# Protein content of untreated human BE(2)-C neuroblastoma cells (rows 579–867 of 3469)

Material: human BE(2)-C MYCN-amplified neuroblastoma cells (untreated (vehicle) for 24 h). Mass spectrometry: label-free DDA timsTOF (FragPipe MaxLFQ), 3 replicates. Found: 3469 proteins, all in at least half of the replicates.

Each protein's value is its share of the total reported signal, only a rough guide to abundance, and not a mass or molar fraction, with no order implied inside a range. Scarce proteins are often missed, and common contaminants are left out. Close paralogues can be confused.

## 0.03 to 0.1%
Double-stranded RNA-specific adenosine deaminase (ADAR) [P55265]; Protein ELYS (AHCTF1) [Q8WYP5]; Activator of 90 kDa heat shock protein ATPase homolog 1 (AHSA1) [O95433]; Aminoacyl tRNA synthase complex-interacting multifunctional protein 2 (AIMP2) [Q13155]; A-kinase anchor protein 9 (AKAP9) [Q99996]; Alpha-aminoadipic semialdehyde dehydrogenase (ALDH7A1) [P49419]; Annexin A6 (ANXA6) [P08133]; ATP synthase peripheral stalk subunit d, mitochondrial (ATP5PD) [O75947]; Basigin (BSG) [P35613]; Mitotic checkpoint protein BUB3 (BUB3) [O43684]; Multifunctional protein CAD (CAD) [P27708]; Calumenin (CALU) [O43852]; Calcium-regulated heat-stable protein 1 (CARHSP1) [Q9Y2V2]; Hsp90 co-chaperone Cdc37 (CDC37) [Q16543]; Cyclin-dependent kinase 1 (CDK1) [P06493]; Clathrin light chain A (CLTA) [P09496]; Coatomer subunit beta' (COPB2) [P35606]; Coatomer subunit gamma-1 (COPG1) [Q9Y678]; Casein kinase II subunit alpha (CSNK2A1) [P68400].
Protein CutA (CUTA) [O60888]; ATP-dependent RNA helicase DDX39A (DDX39A) [O00148]; Protein DEK (DEK) [P35659]; ATP-dependent RNA helicase DHX15 (DHX15) [O43143]; H/ACA ribonucleoprotein complex subunit DKC1 (DKC1) [O60832]; Dihydrolipoyllysine-residue acetyltransferase component of pyruvate dehydrogenase complex, mitochondrial (DLAT) [P10515]; 116 kDa U5 small nuclear ribonucleoprotein component (EFTUD2) [Q15029]; Eukaryotic translation initiation factor 4B (EIF4B) [P23588]; Eukaryotic translation initiation factor 4 gamma 1 (EIF4G1) [Q04637]; Eukaryotic translation initiation factor 5 (EIF5) [P55010]; Ezrin (EZR) [P15311]; Phenylalanine--tRNA ligase beta subunit (FARSB) [Q9NSD9]; Fermitin family homolog 2 (FERMT2) [Q96AC1]; Peptidyl-prolyl cis-trans isomerase FKBP1A (FKBP1A) [P62942]; Neutral alpha-glucosidase AB (GANAB) [Q14697]; Guanine nucleotide-binding protein G(o) subunit alpha (GNAO1) [P09471]; Trifunctional enzyme subunit beta, mitochondrial (HADHB) [P55084]; High mobility group protein B3 (HMGB3) [O15347]; Heterogeneous nuclear ribonucleoprotein H2 (HNRNPH2) [P55795].
Alpha-internexin (INA) [Q16352]; Importin-9 (IPO9) [Q96P70]; KH domain-containing, RNA-binding, signal transduction-associated protein 1 (KHDRBS1) [Q07666]; Delta(14)-sterol reductase LBR (LBR) [Q14739]; Lamin-B2 (LMNB2) [Q03252]; U6 snRNA-associated Sm-like protein LSm5 (LSM5) [Q9Y4Y9]; Myristoylated alanine-rich C-kinase substrate (MARCKS) [P29966]; Methionine--tRNA ligase, cytoplasmic (MARS1) [P56192]; S-adenosylmethionine synthase isoform type-2 (MAT2A) [P31153]; Large ribosomal subunit protein mL49 (MRPL49) [Q13405]; Myosin-10 (MYH10) [P35580]; Nicotinamide phosphoribosyltransferase (NAMPT) [P43490]; NADH dehydrogenase [ubiquinone] 1 alpha subcomplex subunit 13 (NDUFA13) [Q9P0J0]; N-terminal Xaa-Pro-Lys N-methyltransferase 1 (NTMT1) [Q9BV86]; PEST proteolytic signal-containing nuclear protein (PCNP) [Q8WW12]; 28 kDa heat- and acid-stable phosphoprotein (PDAP1) [Q13442]; Phosphoribosylformylglycinamidine synthase (PFAS) [O15067]; ATP-dependent 6-phosphofructokinase, muscle type (PFKM) [P08237]; Peptidyl-prolyl cis-trans isomerase NIMA-interacting 1 (PIN1) [Q13526].
Phosphatidylinositol transfer protein beta isoform (PITPNB) [P48739]; Protein phosphatase 1G (PPM1G) [O15355]; Peroxiredoxin-4 (PRDX4) [Q13162]; 5'-AMP-activated protein kinase catalytic subunit alpha-1 (PRKAA1) [Q13131]; Glucosidase 2 subunit beta (PRKCSH) [P14314]; Pre-mRNA-processing-splicing factor 8 (PRPF8) [Q6P2Q9]; Proteasome subunit alpha type-4 (PSMA4) [P25789]; Proteasome subunit beta type-1 (PSMB1) [P20618]; Proteasome subunit beta type-7 (PSMB7) [Q99436]; 26S proteasome regulatory subunit 6A (PSMC3) [P17980]; Paraspeckle component 1 (PSPC1) [Q8WXF1]; Parathymosin (PTMS) [P20962]; Ras-related protein Rab-6A (RAB6A) [P20340]; Ras-related protein Rab-7a (RAB7A) [P51149]; Ras-related protein Rap-1b (RAP1B) [P61224]; RNA-binding protein 4 (RBM4) [Q9BWF3]; 2-iminobutanoate/2-iminopropanoate deaminase (RIDA) [P52758]; RNA-binding protein RO60 (RO60) [P10155]; Large ribosomal subunit protein eL42 (RPL36A) [P83881].
Ribonucleoside-diphosphate reductase large subunit (RRM1) [P23921]; Protein S100-A11 (S100A11) [P31949]; Scaffold attachment factor B1 (SAFB) [Q15424]; Protein SEC13 homolog (SEC13) [P55735]; Splicing factor 3A subunit 1 (SF3A1) [Q15459]; Splicing factor 3B subunit 1 (SF3B1) [O75533]; Small glutamine-rich tetratricopeptide repeat-containing protein alpha (SGTA) [O43765]; Spermine synthase (SMS) [P52788]; U1 small nuclear ribonucleoprotein C (SNRPC) [P09234]; Sorcin (SRI) [P30626]; Signal recognition particle subunit SRP68 (SRP68) [Q9UHB9]; Serine/arginine-rich splicing factor 6 (SRSF6) [Q13247]; Activated RNA polymerase II transcriptional coactivator p15 (SUB1) [P53999]; Transaldolase (TALDO1) [P37837]; Protein TASOR 2 (TASOR2) [Q5VWN6]; Mitochondrial import receptor subunit TOM22 homolog (TOMM22) [Q9NS69]; TP53-binding protein 1 (TP53BP1) [Q12888]; Tropomyosin alpha-1 chain (TPM1) [P09493]; Transformer-2 protein homolog alpha (TRA2A) [Q13595].
Tubulin--tyrosine ligase-like protein 12 (TTLL12) [Q14166]; Ubiquitin-conjugating enzyme E2 L3 (UBE2L3) [P68036]; Ubiquitin-conjugating enzyme E2 variant 2 (UBE2V2) [Q15819]; Cytochrome b-c1 complex subunit 2, mitochondrial (UQCRC2) [P22695]; Exportin-7 (XPO7) [Q9UIA9].

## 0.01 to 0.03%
ATP-binding cassette sub-family B member 10, mitochondrial (ABCB10) [Q9NRK6]; Beta-actin-like protein 2 (ACTBL2) [Q562R1]; Actin-like protein 6A (ACTL6A) [O96019]; Actin-related protein 2 (ACTR2) [P61160]; Adenosine kinase (ADK) [P55263]; A-kinase anchor protein 6 (AKAP6) [Q13023]; Aldo-keto reductase family 1 member C1 (AKR1C1) [Q04828]; Adenine phosphoribosyltransferase (APRT) [P07741]; ATP synthase peripheral stalk subunit F6, mitochondrial (ATP5PF) [P18859]; V-type proton ATPase subunit E 1 (ATP6V1E1) [P36543]; Large proline-rich protein BAG6 (BAG6) [P46379]; B-cell receptor-associated protein 31 (BCAP31) [P51572]; BRCA2 and CDKN1A-interacting protein (BCCIP) [Q9P287]; Bcl-2-associated transcription factor 1 (BCLAF1) [Q9NYF8]; Complement component 1 Q subcomponent-binding protein, mitochondrial (C1QBP) [Q07021]; Adenylyl cyclase-associated protein 1 (CAP1) [Q01518]; Chromobox protein homolog 1 (CBX1) [P83916]; Cell division cycle and apoptosis regulator protein 1 (CCAR1) [Q8IX12]; Cell division control protein 42 homolog (CDC42) [P60953]; Cyclin-dependent kinase 13 (CDK13) [Q14004]; MICOS complex subunit MIC19 (CHCHD3) [Q9NX63]; Chromodomain-helicase-DNA-binding protein 4 (CHD4) [Q14839]; Charged multivesicular body protein 5 (CHMP5) [Q9NZZ3]; Cysteine and histidine-rich domain-containing protein 1 (CHORDC1) [Q9UHD1]; Cold-inducible RNA-binding protein (CIRBP) [Q14011]; Cyclin-dependent kinases regulatory subunit 1 (CKS1B) [P61024]; Cytochrome c oxidase assembly factor 4 homolog, mitochondrial (COA4) [Q9NYJ1]; Coatomer subunit alpha (COPA) [P53621]; COP9 signalosome complex subunit 4 (COPS4) [Q9BT78]; Coronin-1C (CORO1C) [Q9ULV4].
Cytochrome c oxidase subunit 6C (COX6C) [P09669]; Carboxypeptidase D (CPD) [O75976]; Cleavage and polyadenylation specificity factor subunit 6 (CPSF6) [Q16630]; Cellular retinoic acid-binding protein 2 (CRABP2) [P29373]; Cold shock domain-containing protein E1 (CSDE1) [O75534]; Cleavage stimulation factor subunit 2 (CSTF2) [P33240]; Spliceosome-associated protein CWC15 homolog (CWC15) [Q9P013]; CYFIP-related Rac1 interactor B (CYRIB) [Q9NUQ9]; Acyl-CoA-binding protein (DBI) [P07108]; Drebrin-like protein (DBNL) [Q9UJU6]; Dynactin subunit 2 (DCTN2) [Q13561]; DNA damage-binding protein 1 (DDB1) [Q16531]; Aromatic-L-amino-acid decarboxylase (DDC) [P20711]; ATP-dependent RNA helicase DDX18 (DDX18) [Q9NVP1]; Probable ATP-dependent RNA helicase DDX23 (DDX23) [Q9BUQ8]; ATP-dependent RNA helicase DDX24 (DDX24) [Q9GZR7]; Probable ATP-dependent RNA helicase DDX6 (DDX6) [P26196]; Dihydrolipoyllysine-residue succinyltransferase component of 2-oxoglutarate dehydrogenase complex, mitochondrial (DLST) [P36957]; Dynamin-1-like protein (DNM1L) [O00429]; Dihydropyrimidinase-related protein 5 (DPYSL5) [Q9BPU6]; Enhancer of mRNA-decapping protein 4 (EDC4) [Q6P2E9]; Translation initiation factor eIF2B subunit alpha (EIF2B1) [Q14232]; Eukaryotic translation initiation factor 2 subunit 2 (EIF2S2) [P20042]; Eukaryotic translation initiation factor 3 subunit D (EIF3D) [O15371]; Eukaryotic translation initiation factor 3 subunit H (EIF3H) [O15372]; Eukaryotic translation initiation factor 3 subunit M (EIF3M) [Q7L2H7]; Eukaryotic initiation factor 4A-III (EIF4A3) [P38919]; Eukaryotic translation initiation factor 4 gamma 2 (EIF4G2) [P78344]; Elongin-B (ELOB) [Q15370]; Ribosomal RNA small subunit methyltransferase NEP1 (EMG1) [Q92979].
Enolase-phosphatase E1 (ENOPH1) [Q9UHY7]; Extended synaptotagmin-1 (ESYT1) [Q9BSJ8]; Farnesyl pyrophosphate synthase (FDPS) [P14324]; Fumarate hydratase, mitochondrial (FH) [P07954]; Far upstream element-binding protein 3 (FUBP3) [Q96I24]; Ras GTPase-activating protein-binding protein 2 (G3BP2) [Q9UN86]; Glycine cleavage system H protein, mitochondrial (GCSH) [P23434]; Gem-associated protein 5 (GEMIN5) [Q8TEQ6]; Glutaredoxin-3 (GLRX3) [O76003]; Guanine nucleotide-binding protein G(i) subunit alpha-3 (GNAI3) [P08754]; Glucosamine 6-phosphate N-acetyltransferase (GNPNAT1) [Q96EK6]; Aspartate aminotransferase, cytoplasmic (GOT1) [P17174]; Growth factor receptor-bound protein 2 (GRB2) [P62993]; Glutathione reductase, mitochondrial (GSR) [P00390]; Very-long-chain (3R)-3-hydroxyacyl-CoA dehydratase 3 (HACD3) [Q9P035]; Histidine--tRNA ligase, cytoplasmic (HARS1) [P12081]; HEAT repeat-containing protein 1 (HEATR1) [Q9H583]; Heterogeneous nuclear ribonucleoprotein U-like protein 1 (HNRNPUL1) [Q9BUJ2]; Hypoxanthine-guanine phosphoribosyltransferase (HPRT1) [P00492]; Hypoxia up-regulated protein 1 (HYOU1) [Q9Y4L1]; Isocitrate dehydrogenase [NADP] cytoplasmic (IDH1) [O75874]; Insulin-like growth factor 2 mRNA-binding protein 3 (IGF2BP3) [O00425]; MICOS complex subunit MIC60 (IMMT) [Q16891]; Bifunctional arginine demethylase and lysyl-hydroxylase JMJD6 (JMJD6) [Q6NYC1]; Jupiter microtubule associated homolog 2 (JPT2) [Q9H910]; Neural cell adhesion molecule L1 (L1CAM) [P32004]; Cytosol aminopeptidase (LAP3) [P28838]; Galectin-1 (LGALS1) [P09382]; Leucine-rich repeat flightless-interacting protein 1 (LRRFIP1) [Q32MZ4]; U6 snRNA-associated Sm-like protein LSm8 (LSM8) [O95777].
Leukotriene A-4 hydrolase (LTA4H) [P09960]; Protein mago nashi homolog (MAGOH) [P61326]; Mesencephalic astrocyte-derived neurotrophic factor (MANF) [P55145]; Serine/threonine-protein kinase greatwall (MASTL) [Q96GX5]; DNA replication licensing factor MCM4 (MCM4) [P33991]; DNA replication licensing factor MCM5 (MCM5) [P33992]; LRP chaperone MESD (MESD) [Q14696]; Small ribosomal subunit protein mS40 (MRPS18B) [Q9Y676]; ATP synthase F(0) complex subunit 8 (MT-ATP8) [P03928]; Myeloid-derived growth factor (MYDGF) [Q969H8]; Unconventional myosin-XV (MYO15A) [Q9UKN7]; Unconventional myosin-Ib (MYO1B) [O43795]; N-alpha-acetyltransferase 10 (NAA10) [P41227]; N-alpha-acetyltransferase 25, NatB auxiliary subunit (NAA25) [Q14CX7]; Putative nascent polypeptide-associated complex subunit alpha-like protein (NACA4P) [Q9BZK3]; N-acetylneuraminate-9-phosphate synthase (NANS) [Q9NR45]; Asparagine--tRNA ligase, cytoplasmic (NARS1) [O43776]; Neural cell adhesion molecule 1 (NCAM1) [P13591]; NADH dehydrogenase [ubiquinone] 1 alpha subcomplex subunit 5 (NDUFA5) [Q16718]; NADH dehydrogenase [ubiquinone] 1 beta subcomplex subunit 9 (NDUFB9) [Q9Y6M9]; Nipped-B-like protein (NIPBL) [Q6KC79]; Puromycin-sensitive aminopeptidase (NPEPPS) [P55786]; Nucleoplasmin-3 (NPM3) [O75607]; Nuclear migration protein nudC (NUDC) [Q9Y266]; Cleavage and polyadenylation specificity factor subunit 5 (NUDT21) [O43809]; ADP-sugar pyrophosphatase (NUDT5) [Q9UKK9]; Nucleoporin NUP35 (NUP35) [Q8NFH5]; Nuclear transport factor 2 (NUTF2) [P61970]; Nuclear RNA export factor 1 (NXF1) [Q9UBU9]; Ornithine aminotransferase, mitochondrial (OAT) [P04181].
Ubiquitin thioesterase OTUB1 (OTUB1) [Q96FW1]; Polyadenylate-binding protein 4 (PABPC4) [Q13310]; Platelet-activating factor acetylhydrolase IB subunit alpha2 (PAFAH1B2) [P68402]; Platelet-activating factor acetylhydrolase IB subunit alpha1 (PAFAH1B3) [Q15102]; Polyadenylate-binding protein-interacting protein 1 (PAIP1) [Q9H074]; Pyruvate carboxylase, mitochondrial (PC) [P11498]; Pyruvate dehydrogenase E1 component subunit alpha, somatic form, mitochondrial (PDHA1) [P08559]; PDZ and LIM domain protein 5 (PDLIM5) [Q96HC4]; Pescadillo homolog (PES1) [O00541]; Membrane-associated progesterone receptor component 1 (PGRMC1) [O00264]; PHD finger-like domain-containing protein 5A (PHF5A) [Q7RTV0]; PHD finger protein 6 (PHF6) [Q8IWS0]; DNA polymerase epsilon subunit 3 (POLE3) [Q9NRF9]; POTE ankyrin domain family member F (POTEF) [A5A3E0]; Serine/threonine-protein phosphatase PP1-beta catalytic subunit (PPP1CB) [P62140]; U4/U6 small nuclear ribonucleoprotein Prp4 (PRPF4) [O43172]; PC4 and SFRS1-interacting protein (PSIP1) [O75475]; Proteasome subunit beta type-3 (PSMB3) [P49720]; 26S proteasome regulatory subunit 6B (PSMC4) [P43686]; 26S proteasome non-ATPase regulatory subunit 13 (PSMD13) [Q9UNM6]; Tyrosine-protein phosphatase non-receptor type 23 (PTPN23) [Q9H3S7]; Ras-related protein Rab-14 (RAB14) [P61106]; Ras-related protein Rab-1B (RAB1B) [Q9H0U4]; Ras-related protein Rab-21 (RAB21) [Q9UL25]; E3 SUMO-protein ligase RanBP2 (RANBP2) [P49792]; Ran GTPase-activating protein 1 (RANGAP1) [P46060]; Regulator of chromosome condensation (RCC1) [P18754]; RNA 3'-terminal phosphate cyclase-like protein (RCL1) [Q9Y2P8]; Replication factor C subunit 1 (RFC1) [P35251]; Large ribosomal subunit protein eL31 (RPL31) [P62899].
Large ribosomal subunit protein eL34 (RPL34) [P49207]; Ribonucleoside-diphosphate reductase subunit M2 (RRM2) [P31350]; SUMO-activating enzyme subunit 1 (SAE1) [Q9UBE0]; Serine--tRNA ligase, cytoplasmic (SARS1) [P49591]; Secernin-1 (SCRN1) [Q12765]; Splicing factor 1 (SF1) [Q15637]; Splicing factor 3B subunit 5 (SF3B5) [Q9BWJ5]; Large neutral amino acids transporter small subunit 1 (SLC7A5) [Q01650]; SWI/SNF-related matrix-associated actin-dependent regulator of chromatin subfamily A member 5 (SMARCA5) [O60264]; SWI/SNF complex subunit SMARCC1 (SMARCC1) [Q92922]; Structural maintenance of chromosomes protein 1A (SMC1A) [Q14683]; Structural maintenance of chromosomes protein 4 (SMC4) [Q9NTJ3]; U5 small nuclear ribonucleoprotein 200 kDa helicase (SNRNP200) [O75643]; Small nuclear ribonucleoprotein Sm D3 (SNRPD3) [P62318]; Sorting nexin-6 (SNX6) [Q9UNH7]; Thyroid hormone receptor-associated protein 3 (THRAP3) [Q9Y2W1]; Mitochondrial import inner membrane translocase subunit TIM44 (TIMM44) [O43615]; Transmembrane emp24 domain-containing protein 10 (TMED10) [P49755]; DNA topoisomerase 1 (TOP1) [P11387]; DNA topoisomerase 2-alpha (TOP2A) [P11388]; Tumor protein D52 (TPD52) [P55327]; Splicing factor U2AF 65 kDa subunit (U2AF2) [P26368]; Ubiquitin-like modifier-activating enzyme 6 (UBA6) [A0AVT1]; SUMO-conjugating enzyme UBC9 (UBE2I) [P63279]; (E3-independent) E2 ubiquitin-conjugating enzyme (UBE2O) [Q9C0C9]; UDP-glucose 6-dehydrogenase (UGDH) [O60701]; E3 ubiquitin-protein ligase UHRF1 (UHRF1) [Q96T88]; Cytochrome b-c1 complex subunit 1, mitochondrial (UQCRC1) [P31930]; Ubiquitin carboxyl-terminal hydrolase 7 (USP7) [Q93009]; Protein VAC14 homolog (VAC14) [Q08AM6].
Vesicle-associated membrane protein-associated protein B/C (VAPB) [O95292]; Vimentin (VIM) [P08670]; Vacuolar protein sorting-associated protein 26A (VPS26A) [O75436]; Vacuolar protein sorting-associated protein 35 (VPS35) [Q96QK1]; Vacuolar protein sorting-associated protein VTA1 homolog (VTA1) [Q9NP79]; Ribosome biogenesis protein WDR12 (WDR12) [Q9GZL7]; Exportin-1 (XPO1) [O14980]; YTH domain-containing family protein 2 (YTHDF2) [Q9Y5A9]; Zinc finger CCCH domain-containing protein 13 (ZC3H13) [Q5T200].